**GalCer 18:2;O2/18:0**

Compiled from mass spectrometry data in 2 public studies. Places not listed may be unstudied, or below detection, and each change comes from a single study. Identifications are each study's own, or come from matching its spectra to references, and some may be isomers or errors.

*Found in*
* brain (Mus musculus)	2 studies
* HEK293 cells (Homo sapiens)	1 study

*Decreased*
* homozygous GBA1 E326K knock-in vs wild type — brain hemisphere of GBA1 E326K knock-in mice on a C57Bl/6 background — 1.7x (n=10)
* GBA1 L444P variant vs wild type — human HEK293 cells — 1.5x (n=14)